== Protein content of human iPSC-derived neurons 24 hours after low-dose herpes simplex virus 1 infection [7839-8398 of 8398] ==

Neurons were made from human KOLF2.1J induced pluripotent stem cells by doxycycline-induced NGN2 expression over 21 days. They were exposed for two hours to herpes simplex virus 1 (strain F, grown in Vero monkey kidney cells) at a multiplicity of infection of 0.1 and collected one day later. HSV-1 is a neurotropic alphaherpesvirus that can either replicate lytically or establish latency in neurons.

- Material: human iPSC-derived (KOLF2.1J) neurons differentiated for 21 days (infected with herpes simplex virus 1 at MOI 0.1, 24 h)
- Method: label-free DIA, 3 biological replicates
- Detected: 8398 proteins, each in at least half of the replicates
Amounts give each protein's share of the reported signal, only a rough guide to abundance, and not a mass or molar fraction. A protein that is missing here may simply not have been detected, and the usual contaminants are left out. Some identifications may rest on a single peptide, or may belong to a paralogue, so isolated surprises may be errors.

gene_name	protein_id	share (ppm)	detected_in
TMEM50A	O95807	1.4	2/3
ADAMTS10	Q9H324	1.4	3/3
PRR14	Q9BWN1	1.4	3/3
PNMA2	Q9UL42	1.4	2/3
SIPA1L1	O43166	1.4	2/3
CDK5RAP2	Q96SN8	1.4	3/3
WDR83	Q9BRX9	1.4	3/3
DHX33	Q9H6R0	1.4	2/3
SH2D5	Q6ZV89	1.4	3/3
SMIM13	P0DJ93	1.4	3/3
ARHGAP26	Q9UNA1	1.4	3/3
IRS2	Q9Y4H2	1.4	3/3
PPM1K	Q8N3J5	1.4	3/3
TRMT10A	Q8TBZ6	1.4	3/3
HIVEP1	P15822	1.4	2/3
CAPG	P40121	1.4	2/3
TUBGCP5	Q96RT8	1.4	3/3
TUBE1	Q9UJT0	1.4	3/3
MEIS2	O14770	1.4	3/3
TRO	Q12816	1.4	2/3
INPP5B	P32019	1.4	3/3
ZZZ3	Q8IYH5	1.4	3/3
UNC80	Q8N2C7	1.4	2/3
SDE2	Q6IQ49	1.4	2/3
GAS6	Q14393	1.4	3/3
PPP2R5A	Q15172	1.4	2/3
TMEM38B	Q9NVV0	1.4	3/3
PCOLCE2	Q9UKZ9	1.4	2/3
ENPP1	P22413	1.4	2/3
MTRFR	Q9H3J6	1.4	3/3
SAMD4A	Q9UPU9	1.4	3/3
RNF168	Q8IYW5	1.4	3/3
CASC3	O15234	1.4	3/3
SPIN3	Q5JUX0	1.4	3/3
SLC38A10	Q9HBR0	1.4	3/3
TCEAL3	Q969E4	1.4	3/3
GLCE	O94923	1.4	3/3
FBH1	Q8NFZ0	1.3	3/3
MPPE1	Q53F39	1.3	3/3
PAAT	Q9H8K7	1.3	3/3
PSME3IP1	Q9GZU8	1.3	3/3
E2F3	O00716	1.3	3/3
JTB	O76095	1.3	2/3
ZNF84/ZNF674/ZNF157/…	P51523	1.3	3/3
NBEAL2	Q6ZNJ1	1.3	3/3
MED26	O95402	1.3	2/3
SPTB	P11277	1.3	3/3
PRKRIP1	Q9H875	1.3	3/3
XPA	P23025	1.3	3/3
ALG14	Q96F25	1.3	2/3
RAD51C	O43502	1.3	2/3
RCBTB2	O95199	1.3	3/3
JRKL	Q9Y4A0	1.3	2/3
FAM156A	Q8NDB6	1.3	3/3
NEK4	P51957	1.3	3/3
TMEM98	Q9Y2Y6	1.3	2/3
MBLAC1	A4D2B0	1.3	2/3
CCDC85C	A6NKD9	1.3	3/3
WIPF3	A6NGB9	1.3	2/3
IRS1	P35568	1.3	3/3
FHDC1	Q9C0D6	1.3	2/3
RNF126	Q9BV68	1.3	2/3
POM121	Q96HA1	1.3	3/3
GZF1	Q9H116	1.3	2/3
LDLRAD3	Q86YD5	1.3	2/3
MFAP2	P55001	1.3	2/3
PEX26	Q7Z412	1.3	3/3
CHST2	Q9Y4C5	1.3	3/3
RENBP	P51606	1.3	3/3
ZBTB18	Q99592	1.3	3/3
ITGB8	P26012	1.3	2/3
ACE	P12821	1.3	2/3
GXYLT2	A0PJZ3	1.3	3/3
ADA	P00813	1.3	3/3
RSAD1	Q9HA92	1.3	3/3
JAK2	O60674	1.3	2/3
ZNF616	Q08AN1	1.3	3/3
S1PR2	O95136	1.3	2/3
SMIM10/SMIM10L2B/SMIM10L2A	Q96HG1	1.3	3/3
MPDZ	O75970	1.3	2/3
ESRRA	P11474	1.3	2/3
EPHA7	Q15375	1.3	2/3
FGD5	Q6ZNL6	1.3	2/3
RASGRF2	O14827	1.3	3/3
HERPUD2	Q9BSE4	1.3	3/3
UVSSA	Q2YD98	1.3	3/3
SLC35D2	Q76EJ3	1.3	3/3
SRD5A1	P18405	1.3	3/3
RIPK2	O43353	1.3	3/3
CDKL5	O76039	1.3	3/3
CEP85L	Q5SZL2	1.2	3/3
BICRA	Q9NZM4	1.2	2/3
RLIM	Q9NVW2	1.2	2/3
NAT8L	Q8N9F0	1.2	3/3
CCDC186	Q7Z3E2	1.2	3/3
ATXN1	P54253	1.2	3/3
CACNA1D/CACNA1F/CACNA1S/…	Q01668	1.2	3/3
ZDBF2	Q9HCK1	1.2	3/3
HAUS8	Q9BT25	1.2	3/3
MBNL2	Q5VZF2	1.2	3/3
CDC42EP2	O14613	1.2	3/3
ZMAT4	Q9H898	1.2	3/3
ABCB9	Q9NP78	1.2	3/3
KDM6A	O15550	1.2	2/3
SDHAF2	Q9NX18	1.2	2/3
MRM2	Q9UI43	1.2	2/3
GSTM4	Q03013	1.2	3/3
VAMP4	O75379	1.2	2/3
HIVEP2	P31629	1.2	3/3
TNC	P24821	1.2	3/3
ZBTB37	Q5TC79	1.2	3/3
KCNJ4/KCNJ12/KCNJ18	P48050	1.2	3/3
GALNT7	Q86SF2	1.2	2/3
KLHL14	Q9P2G3	1.2	2/3
JUN	P05412	1.2	2/3
EOGT	Q5NDL2	1.2	2/3
STARD4	Q96DR4	1.2	3/3
PRKCQ	Q04759	1.2	2/3
NOSTRIN	Q8IVI9	1.2	3/3
PCDHA9	Q9Y5H5	1.2	2/3
KANSL3	Q9P2N6	1.2	3/3
FRMPD3	Q5JV73	1.2	3/3
ICE2	Q659A1	1.2	3/3
ITPR1	Q14643	1.2	2/3
SOX3	P41225	1.2	3/3
OMA1	Q96E52	1.2	2/3
CP	P00450	1.2	2/3
SECISBP2	Q96T21	1.1	2/3
RNPC3	Q96LT9	1.1	2/3
ASF1B	Q9NVP2	1.1	3/3
USF1	P22415	1.1	2/3
CAMK1G	Q96NX5	1.1	2/3
BUB1B	O60566	1.1	3/3
PNCK	Q6P2M8	1.1	2/3
HELB	Q8NG08	1.1	2/3
UTP23	Q9BRU9	1.1	2/3
ATP8B2	P98198	1.1	2/3
UNC79	Q9P2D8	1.1	3/3
RYR2	Q92736	1.1	3/3
ADAT2	Q7Z6V5	1.1	3/3
OGFOD2	Q6N063	1.1	3/3
FNDC3B	Q53EP0	1.1	3/3
TTC12	Q9H892	1.1	3/3
MGST2	Q99735	1.1	2/3
RMI1	Q9H9A7	1.1	2/3
SOX13	Q9UN79	1.1	2/3
IFI27L2	Q9H2X8	1.1	3/3
PLA2G4C	Q9UP65	1.1	2/3
HOOK2	Q96ED9	1.1	2/3
LNX2	Q8N448	1.1	3/3
NET1	Q7Z628	1.1	3/3
MT-CO3	P00414	1.1	3/3
ZNF32	P17041	1.1	3/3
PAPSS2	O95340	1.1	2/3
DLL4	Q9NR61	1.1	3/3
SGCD	Q92629	1.1	2/3
KLF12	Q9Y4X4	1.1	2/3
CENPI	Q92674	1.1	2/3
MAST3	O60307	1.1	3/3
TRIM5	Q9C035	1.1	3/3
DGKD	Q16760	1.1	2/3
FBXL3	Q9UKT7	1.1	3/3
ZNF543	Q08ER8	1.1	3/3
ST6GALNAC5	Q9BVH7	1.1	2/3
TRDMT1	O14717	1.1	3/3
GLI4	P10075	1.1	2/3
GPC3	P51654	1.1	3/3
TENT2	Q6PIY7	1.1	3/3
CACHD1	Q5VU97	1.1	2/3
TTLL7	Q6ZT98	1.1	3/3
AMPD3	Q01432	1	3/3
GOLM1	Q8NBJ4	1	3/3
ATAD5	Q96QE3	1	2/3
IFNGR1	P15260	1	2/3
CNTROB	Q8N137	1	3/3
VSTM4	Q8IW00	1	3/3
MOB3C	Q70IA8	1	3/3
CENPK	Q9BS16	1	2/3
MEX3C	Q5U5Q3	1	3/3
LRRC58	Q96CX6	1	3/3
ZNF3	P17036	1	3/3
COL4A2	P08572	1	3/3
GPLD1	P80108	1	3/3
ATP5MC2/ATP5MC1/ATP5MC3	Q06055	1	3/3
ZFP64	Q9NTW7	1	2/3
ERICH1	Q86X53	1	3/3
RNF138	Q8WVD3	1	3/3
SHISA7	A6NL88	1	2/3
TNS3	Q68CZ2	1	2/3
PTPN6	P29350	1	2/3
STYX	Q8WUJ0	1	2/3
PRRT3	Q5FWE3	1	2/3
CDKN1B	P46527	1	3/3
ZNF660	Q6AZW8	1	3/3
EMC10	Q5UCC4	1	3/3
DNASE1L1	P49184	1	3/3
KAT2B	Q92831	1	3/3
CCNC	P24863	1	2/3
WFIKKN1	Q96NZ8	1	2/3
BCL9	O00512	1	3/3
DSN1	Q9H410	0.99	2/3
SRFBP1	Q8NEF9	0.99	2/3
TRAM2	Q15035	0.99	2/3
MGAT4A	Q9UM21	0.99	2/3
GFER	P55789	0.98	3/3
ZBTB47/ZNF652	Q9UFB7	0.98	3/3
SCAMP2	O15127	0.98	3/3
GPRASP1	Q5JY77	0.97	3/3
COMMD8	Q9NX08	0.97	3/3
EPX	P11678	0.97	2/3
DENND5A	Q6IQ26	0.97	2/3
NUFIP1	Q9UHK0	0.97	3/3
TLCD1	Q96CP7	0.97	2/3
Q6ZSR9	Q6ZSR9	0.97	2/3
MTERF2	Q49AM1	0.97	3/3
ZKSCAN5	Q9Y2L8	0.97	3/3
SOCS2	O14508	0.96	3/3
SKIDA1	Q1XH10	0.96	2/3
PITPNM3	Q9BZ71	0.96	3/3
ZNF142	P52746	0.96	3/3
EPB41L4B	Q9H329	0.96	2/3
UBIAD1	Q9Y5Z9	0.96	3/3
DOCK2	Q92608	0.96	2/3
ADRA2A	P08913	0.96	3/3
BCOR	Q6W2J9	0.95	2/3
CHST7	Q9NS84	0.95	3/3
RFXANK	O14593	0.95	2/3
FAM200A	Q8TCP9	0.95	3/3
KBTBD8	Q8NFY9	0.95	3/3
SNTA1	Q13424	0.95	2/3
MFSD14A	Q96MC6	0.95	3/3
HEMK1	Q9Y5R4	0.95	3/3
ZNF646	O15015	0.95	3/3
HERPUD1	Q15011	0.94	2/3
LACC1	Q8IV20	0.94	3/3
ATF7/ATF2	P17544	0.94	2/3
CA14	Q9ULX7	0.94	2/3
DIAPH2	O60879	0.93	2/3
GLI3	P10071	0.93	2/3
TEPSIN	Q96N21	0.93	3/3
INAFM1	C9JVW0	0.92	2/3
CRAMP1	Q96RY5	0.92	2/3
KIF23	Q02241	0.92	2/3
NAP1L2	Q9ULW6	0.92	3/3
ZNF282/ZNF398/ZNF783/…	Q9UDV7	0.91	2/3
EEF2KMT	Q96G04	0.91	3/3
FMNL3	Q8IVF7	0.91	2/3
SYT9	Q86SS6	0.91	3/3
KIF18B	Q86Y91	0.91	3/3
GNG7	O60262	0.9	3/3
IKBKG	Q9Y6K9	0.9	3/3
TRIM41	Q8WV44	0.9	2/3
PLD2	O14939	0.9	2/3
EPS8	Q12929	0.9	3/3
HEXIM2	Q96MH2	0.9	2/3
ZBTB48	P10074	0.9	3/3
FBXO28	Q9NVF7	0.9	2/3
FBXO11	Q86XK2	0.9	3/3
NBR1	Q14596	0.9	3/3
S100A6	P06703	0.9	2/3
COX7B	P24311	0.89	3/3
FEM1C	Q96JP0	0.89	3/3
PIGZ	Q86VD9	0.89	2/3
ZNF593	O00488	0.89	3/3
CDIN1	Q9Y2V0	0.89	3/3
TYW1	Q9NV66	0.89	3/3
ZNF544	Q6NX49	0.88	2/3
ZNF580	Q9UK33	0.88	3/3
SNX10	Q9Y5X0	0.88	2/3
C1QL4	Q86Z23	0.88	3/3
NSRP1	Q9H0G5	0.88	3/3
CDKN2AIPNL	Q96HQ2	0.88	3/3
FANCG	O15287	0.87	3/3
MNT	Q99583	0.86	3/3
BRI3BP	Q8WY22	0.86	3/3
GPR158	Q5T848	0.86	2/3
ZNF696	Q9H7X3	0.85	3/3
HOXA1	P49639	0.85	3/3
DNAJC18	Q9H819	0.85	3/3
MIGA1	Q8NAN2	0.85	3/3
UACA	Q9BZF9	0.85	2/3
ELF2	Q15723	0.85	3/3
ONECUT1	Q9UBC0	0.85	2/3
PTER	Q96BW5	0.85	3/3
ZCCHC12	Q6PEW1	0.84	3/3
STON1	Q9Y6Q2	0.84	3/3
MMS22L	Q6ZRQ5	0.84	3/3
ENOX2	Q16206	0.83	3/3
KIFC1	Q9BW19	0.83	3/3
LGI4	Q8N135	0.82	2/3
ZNF770	Q6IQ21	0.82	3/3
ZNF134	P52741	0.82	3/3
IDNK	Q5T6J7	0.82	3/3
ZNF740	Q8NDX6	0.82	3/3
CDC7	O00311	0.82	2/3
CLMP	Q9H6B4	0.82	2/3
ZFP1/ZNF248/ZNF140	Q6P2D0	0.82	3/3
CTNNAL1	Q9UBT7	0.81	2/3
ARHGAP9	Q9BRR9	0.81	2/3
TRIP6	Q15654	0.81	2/3
ABCA1	O95477	0.81	2/3
TRAF7	Q6Q0C0	0.81	2/3
ZNF805/ZNF264	Q5CZA5	0.81	2/3
METRN	Q9UJH8	0.8	2/3
KCNK10	P57789	0.8	2/3
CEP290	O15078	0.79	2/3
ZNF235/ZNF697	Q14590	0.79	2/3
WTIP	A6NIX2	0.78	3/3
TMEM208	Q9BTX3	0.78	2/3
GOLIM4	O00461	0.78	3/3
TRMT12	Q53H54	0.78	3/3
PWWP2B	Q6NUJ5	0.78	3/3
NSL1	Q96IY1	0.78	3/3
CCDC91	Q7Z6B0	0.78	2/3
CEND1	Q8N111	0.77	2/3
DEPDC7	Q96QD5	0.77	3/3
TPCN1	Q9ULQ1	0.77	3/3
GREM2	Q9H772	0.77	2/3
VCPKMT	Q9H867	0.77	2/3
ENOSF1	Q7L5Y1	0.77	3/3
TMEM165	Q9HC07	0.76	3/3
ZNF385A	Q96PM9	0.76	3/3
REEP4	Q9H6H4	0.76	2/3
YIPF2	Q9BWQ6	0.76	2/3
DIXDC1	Q155Q3	0.76	3/3
FBXL14	Q8N1E6	0.76	2/3
ZNF205	O95201	0.75	3/3
CASP2	P42575	0.75	3/3
JADE3	Q92613	0.75	3/3
INO80B	Q9C086	0.75	2/3
RECK	O95980	0.75	2/3
RAI2	Q9Y5P3	0.75	2/3
ZBTB17	Q13105	0.74	3/3
PLS1	Q14651	0.74	2/3
SSR2	P43308	0.74	3/3
SLC41A2	Q96JW4	0.73	3/3
CCNQ	Q8N1B3	0.72	2/3
SLC35E3	Q7Z769	0.72	2/3
RHOBTB1/RHOBTB2	O94844	0.72	2/3
TRNAU1AP	Q9NX07	0.72	2/3
MYT1L	Q9UL68	0.72	3/3
B3GALT2	O43825	0.72	3/3
NFKBIB	Q15653	0.71	2/3
ZDHHC15	Q96MV8	0.71	2/3
ZNF639	Q9UID6	0.71	3/3
ADAMTSL1	Q8N6G6	0.71	2/3
ZFHX3	Q15911	0.71	3/3
STBD1	O95210	0.7	2/3
PRSS3	P35030	0.7	2/3
ZBTB2	Q8N680	0.7	3/3
GOLM2	Q6P4E1	0.7	3/3
ZNF436	Q9C0F3	0.69	2/3
ZBTB12	Q9Y330	0.69	2/3
FRAS1	Q86XX4	0.68	2/3
GPATCH2L	Q9NWQ4	0.68	2/3
ZNF737	O75373	0.68	2/3
CASTOR1	Q8WTX7	0.68	3/3
SEL1L3	Q68CR1	0.67	2/3
RAPGEFL1	Q9UHV5	0.67	3/3
PRAG1	Q86YV5	0.66	2/3
ARMCX5	Q6P1M9	0.66	2/3
SMAP	O00193	0.66	3/3
ZCCHC14	Q8WYQ9	0.66	3/3
ARMCX6	Q7L4S7	0.66	2/3
ZFP30	Q9Y2G7	0.65	3/3
ZNF33A	Q06730	0.65	3/3
TMEM35B	Q8NCS4	0.65	3/3
C17orf100	A8MU93	0.65	3/3
ZNF711	Q9Y462	0.64	2/3
NUF2	Q9BZD4	0.64	2/3
TRERF1	Q96PN7	0.64	3/3
PCGF3	Q3KNV8	0.64	2/3
POLR2M	P0CAP2	0.64	2/3
GTF3A	Q92664	0.64	3/3
NEURL1	O76050	0.64	2/3
TPK1	Q9H3S4	0.64	3/3
SLC4A4	Q9Y6R1	0.63	2/3
ZNF521	Q96K83	0.62	3/3
ZC3H3	Q8IXZ2	0.62	3/3
ZNF184	Q99676	0.62	3/3
RTEL1	Q9NZ71	0.61	3/3
ESS2	Q96DF8	0.61	3/3
GFPT2	O94808	0.61	2/3
PCNX1	Q96RV3	0.61	2/3
DENND4C	Q5VZ89	0.61	2/3
BOLA1	Q9Y3E2	0.6	2/3
SREBF1	P36956	0.6	2/3
MCL1	Q07820	0.6	2/3
SRRM4	A7MD48	0.6	2/3
LGI3	Q8N145	0.59	3/3
CHCHD4	Q8N4Q1	0.59	2/3
ZNF302/ZNF181	Q9NR11	0.59	2/3
TENT4A	Q5XG87	0.59	3/3
ADAT3	Q96EY9	0.58	2/3
IPMK	Q8NFU5	0.58	3/3
ZNF655	Q8N720	0.58	2/3
MAGEL2	Q9UJ55	0.57	2/3
ZSCAN26	Q16670	0.57	3/3
USF2/USF1	Q15853	0.56	2/3
BBS4	Q96RK4	0.56	2/3
ZNF776	Q68DI1	0.56	3/3
PDE4A	P27815	0.55	2/3
RMND5B	Q96G75	0.55	2/3
KDM6B	O15054	0.55	3/3
ARK2N	Q96B23	0.54	2/3
CEP162	Q5TB80	0.54	3/3
ZCCHC10	Q8TBK6	0.54	2/3
FAM53B	Q14153	0.53	2/3
TFPT	P0C1Z6	0.53	2/3
SLC39A9	Q9NUM3	0.53	2/3
DGKH	Q86XP1	0.52	3/3
FANCC	Q00597	0.52	3/3
ZNF70/ZNF10	Q9UC06	0.52	2/3
SLC7A8	Q9UHI5	0.52	3/3
JAG1	P78504	0.52	2/3
FAM193B	Q96PV7	0.52	3/3
AKAP5	P24588	0.52	3/3
MDGA2	Q7Z553	0.52	2/3
SLC10A4	Q96EP9	0.52	2/3
B3GALNT2	Q8NCR0	0.51	2/3
SSBP4	Q9BWG4	0.51	2/3
AGGF1	Q8N302	0.51	2/3
DNAJB9	Q9UBS3	0.51	2/3
SETDB2	Q96T68	0.5	3/3
PHF20	Q9BVI0	0.5	3/3
ZNF420	Q8TAQ5	0.5	2/3
BTBD7	Q9P203	0.5	2/3
COA5	Q86WW8	0.5	2/3
CENPH	Q9H3R5	0.5	2/3
KCTD13	Q8WZ19	0.5	2/3
ZNF385D	Q9H6B1	0.5	2/3
MID2	Q9UJV3	0.49	2/3
ZNF778/ZNF121/ZNF354B	Q96MU6	0.49	2/3
ZBTB45	Q96K62	0.49	3/3
ADAMTS7	Q9UKP4	0.49	2/3
JPH1	Q9HDC5	0.49	3/3
ZNF606	Q8WXB4	0.48	2/3
MTRR	Q9UBK8	0.48	3/3
SPART	Q8N0X7	0.48	2/3
SLC22A4	Q9H015	0.48	3/3
SLC38A9	Q8NBW4	0.48	2/3
CERCAM	Q5T4B2	0.48	3/3
ZNF664	Q8N3J9	0.48	2/3
RNF112	Q9ULX5	0.48	2/3
SHKBP1	Q8TBC3	0.47	2/3
ZNF691	Q5VV52	0.47	3/3
ZNF347/ZNF160/ZNF766	Q96SE7	0.47	3/3
RGPD2/RGPD1	P0DJD1	0.47	2/3
SPAG1	Q07617	0.47	3/3
PIMREG	Q9BSJ6	0.46	2/3
NTAN1	Q96AB6	0.46	3/3
C1GALT1	Q9NS00	0.46	2/3
SNX32	Q86XE0	0.45	2/3
RNF169	Q8NCN4	0.44	2/3
STK32B	Q9NY57	0.44	2/3
PHC1	P78364	0.44	2/3
SAMD10	Q9BYL1	0.44	2/3
FBN2	P35556	0.44	2/3
ASTE1	Q2TB18	0.44	3/3
RGS20	O76081	0.43	3/3
HSP90AA5P	Q58FG0	0.43	2/3
ARHGEF3	Q9NR81	0.43	3/3
STC2	O76061	0.42	2/3
ZNF319	Q9P2F9	0.41	2/3
SIX1	Q15475	0.41	2/3
ID4	P47928	0.41	2/3
NXPE3	Q969Y0	0.41	2/3
PTN	P21246	0.41	2/3
ZNF808	Q8N4W9	0.41	2/3
DMAC1	Q96GE9	0.41	2/3
GPR50	Q13585	0.4	2/3
SDC2	P34741	0.39	3/3
ZNF7	P17097	0.39	2/3
MPLKIP	Q8TAP9	0.39	2/3
MAF1	Q9H063	0.39	2/3
FZR1	Q9UM11	0.39	2/3
ZNF784	Q8NCA9	0.38	3/3
NFKB2	Q00653	0.38	2/3
ZDHHC2	Q9UIJ5	0.38	3/3
MAP4K2	Q12851	0.38	2/3
ZNF782/ZSCAN29	Q6ZMW2	0.38	2/3
TMEM44	Q2T9K0	0.38	2/3
ZNF76	P36508	0.37	2/3
ZNF649	Q9BS31	0.37	3/3
MATCAP2	Q8NCT3	0.37	2/3
IQCE	Q6IPM2	0.37	2/3
OPLAH	O14841	0.37	2/3
CEP68	Q76N32	0.36	2/3
GPRIN2	O60269	0.35	2/3
TBX3	O15119	0.35	2/3
GRN	P28799	0.35	3/3
KLHL24	Q6TFL4	0.35	2/3
YBX3	P16989	0.35	3/3
ZBTB1	Q9Y2K1	0.35	3/3
INSYN1	Q2T9L4	0.35	2/3
TSPAN2	O60636	0.35	2/3
TANK	Q92844	0.35	2/3
METAP1D	Q6UB28	0.35	2/3
ACER3	Q9NUN7	0.34	3/3
RIC3	Q7Z5B4	0.34	2/3
C11orf96	Q7Z7L8	0.34	2/3
ZNF888/ZNF701	P0CJ79	0.33	2/3
ZKSCAN3/ZNF311/ZKSCAN4	Q9BRR0	0.33	2/3
WSCD1	Q658N2	0.33	2/3
FAM219B	Q5XKK7	0.32	2/3
PRDM4	Q9UKN5	0.32	3/3
FBXW4	P57775	0.31	2/3
SNTB1	Q13884	0.31	2/3
RNF10	Q8N5U6	0.31	2/3
SCAF11	Q99590	0.31	2/3
SUSD5	O60279	0.31	2/3
BMPER	Q8N8U9	0.3	3/3
UNCX	A6NJT0	0.3	2/3
KICS2	Q96MD2	0.3	3/3
RBM47	A0AV96	0.3	2/3
SASS6	Q6UVJ0	0.29	2/3
GPR83	Q9NYM4	0.29	2/3
LFNG	Q8NES3	0.29	3/3
PJA1	Q8NG27	0.29	2/3
ABHD8	Q96I13	0.29	2/3
CTNNA3	Q9UI47	0.28	2/3
NKD2	Q969F2	0.28	3/3
KIAA1958	Q8N8K9	0.27	2/3
SPNS2	Q8IVW8	0.27	3/3
MEGF6	O75095	0.27	3/3
METRNL	Q641Q3	0.27	2/3
PDE1A	P54750	0.26	2/3
SGCB	Q16585	0.26	2/3
SPSB4	Q96A44	0.24	2/3
CENPP	Q6IPU0	0.24	2/3
MIER3	Q7Z3K6	0.24	2/3
ZNF724	A8MTY0	0.24	2/3
SHQ1	Q6PI26	0.24	2/3
TRIM8	Q9BZR9	0.23	3/3
ZNF501	Q96CX3	0.23	2/3
CHTF8	P0CG13	0.22	2/3
RELT	Q969Z4	0.22	2/3
NR2C1	P13056	0.22	2/3
ZSCAN21	Q9Y5A6	0.22	2/3
UBXN8	O00124	0.2	3/3
AXIN1	O15169	0.2	2/3
ZBTB22	O15209	0.19	2/3
HPS1	Q92902	0.19	2/3
FGD6	Q6ZV73	0.18	2/3
RUBCN	Q92622	0.18	3/3
KAT6B	Q8WYB5	0.18	2/3
CALD1	Q05682	0.17	2/3
ANKRD54	Q6NXT1	0.16	2/3
WEE1	P30291	0.16	2/3
HAUS4	Q9H6D7	0.16	2/3
CMC1	Q7Z7K0	0.15	2/3
TAF10	Q12962	0.15	2/3
ABITRAM	Q9NX38	0.14	2/3
GINS4	Q9BRT9	0.12	2/3
RWDD2B	P57060	0.12	2/3
FOXO1	Q12778	0.11	2/3
ZNF69	Q9UC07	0.11	2/3
PTCHD1	Q96NR3	0.091	2/3
ANKS3	Q6ZW76	0.086	2/3
ZNF256/ZNF211/ZNF773/…	Q9Y2P7	0.042	2/3